# LOC107936049, Heat shock 70 kDa protein in Gossypium hirsutum

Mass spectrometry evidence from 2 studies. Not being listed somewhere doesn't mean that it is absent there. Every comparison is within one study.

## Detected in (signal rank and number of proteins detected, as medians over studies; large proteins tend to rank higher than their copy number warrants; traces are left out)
* pollen, tetrad stage  #170 of 4400 (1 study)
* pollen, uninucleate microspore stage  #290 of 4400 (1 study)
* pollen, binucleate microspore stage  #700 of 4500 (1 study)
* mature pollen  #1300 of 4400 (1 study)
* anther  #1800 of 3100 (1 study)
* leaf  #2000 of 3000 (1 study)

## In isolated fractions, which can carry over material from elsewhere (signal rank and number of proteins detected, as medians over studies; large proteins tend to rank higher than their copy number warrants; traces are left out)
* seed, protein isolate  #12 of 120 (1 study)